Title: Rattus norvegicus Cd48, CD48 antigen

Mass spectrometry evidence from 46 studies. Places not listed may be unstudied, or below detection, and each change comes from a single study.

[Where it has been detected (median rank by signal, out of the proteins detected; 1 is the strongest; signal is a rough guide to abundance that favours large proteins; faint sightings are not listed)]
- blood | #26 of 1400 (1 study)
- urine | #190 of 1900 (1 study)
- spleen | #360 of 2600 (1 study)
- glomerulus | #560 of 6200 (1 study)
- lung | #580 of 5100 (3 studies, 230 to 1300)
- biotube graft | #620 of 1600 (1 study)
- kidney tubules | #1600 of 5900 (1 study)
- NR8383 cells | #1600 of 6000 (1 study)
- cochlea | #990 of 2000 (1 study)
- kidney | #1600 of 5100 (4 studies, 1200 to 1800)
- liver | #1600 of 4600 (3 studies, 1600 to 2800)
- right ventricle | #1800 of 5300 (1 study)
- right atrium | #2000 of 5700 (1 study)
- testis | #1400 of 2900 (1 study)
- heart ventricle | #1300 of 2100 (1 study)
- heart | #1700 of 4000 (9 studies, middle half 900 to 1800)
- bone marrow mesenchymal stromal cells | #2500 of 7300 (1 study)
- left atrium | #2200 of 5600 (1 study)
- left ventricle | #2200 of 5400 (1 study)
- prostate | #1900 of 3900 (1 study)
- heart left ventricle | #1800 of 3300 (4 studies, 940 to 2200)
- spinal cord | #2300 of 4900 (3 studies, 210 to 2800)
- thymus | #2100 of 3800 (1 study)
- trigeminal ganglion | #2400 of 4800 (1 study)
- brain | #1900 of 2800 (3 studies, 1800 to 3300)
- R28 cells | #2300 of 4200 (1 study)
- cardiomyocytes | #2600 of 4000 (1 study)
- cerebellar white matter | #3300 of 4900 (1 study)
- neurointermediate lobe of pituitary | #4200 of 7400 (2 studies, 4100 to 4300)
- hippocampus | #4600 of 8000 (3 studies, 2100 to 5300)

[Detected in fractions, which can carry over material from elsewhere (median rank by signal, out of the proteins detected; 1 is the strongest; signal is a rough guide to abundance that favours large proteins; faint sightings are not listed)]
- right ventricle, mitochondria | #520 of 2500 (1 study)
- L6 myoblasts, membranes | #1400 of 6200 (1 study)

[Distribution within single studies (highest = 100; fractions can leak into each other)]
- lung 100, spleen 55, heart 31, kidney 12, down to liver 5
- lung 100, skeletal muscle 31, kidney 15, testis 7
- microvascular fragment spheroids 100, angiotumoroids 21

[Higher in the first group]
- NHE6 knockout vs wild type [hippocampus of young (1.5-month-old) male rats]: 1.4× (n=7)
- NHE6 knockout vs wild type [hippocampus of 8.5-month-old male rats]: 1.5× (n=7)
- Tbx18 transduction vs GFP transduction [neonatal rat ventricular myocytes in culture]: 1.5× (n=5)

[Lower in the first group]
- angiotumoroid (tumor cells plus microvascular fragments) vs microvascular fragment spheroid [angiotumoroids of primary rat breast tumor cells co-cultured with adipose-derived microvascular fragments in low-attachment culture vs spheroids of rat adipose-derived microvascular fragments grown in low-attachment culture]: 4.7× (n=4)
- 1 day of differentiation vs undifferentiated myoblasts [membrane-enriched fraction of rat L6 myoblast cell line differentiated into myotubes]: 1.7× (n=3)
- 3 days of differentiation vs undifferentiated myoblasts [membrane-enriched fraction of rat L6 myoblast cell line differentiated into myotubes]: 4× (n=3)
- 7-day myotubes vs undifferentiated myoblasts [membrane-enriched fraction of rat L6 myoblast cell line differentiated into myotubes]: 6.4× (n=3)
- 3D spheroid culture vs 2D monolayer culture [primary cells from DMBA-induced mammary tumours of female Wistar rats, expanded in culture]: 1.6× (n=5)

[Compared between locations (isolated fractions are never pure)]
- defect callus with scaffold vs contralateral bone, diabetic rats, 21 days [femoral bone tissue of rats]: 1.5× lower (n=4)
- kidney vs lung [Rattus norvegicus]: 7.3× lower (n=8, technical repeats)
- tubules vs glomeruli, after ex vivo perifusion [Rattus norvegicus]: 4.8× lower (n=3)
- lung vs kidney [Rattus norvegicus]: 6.1× higher (n=4)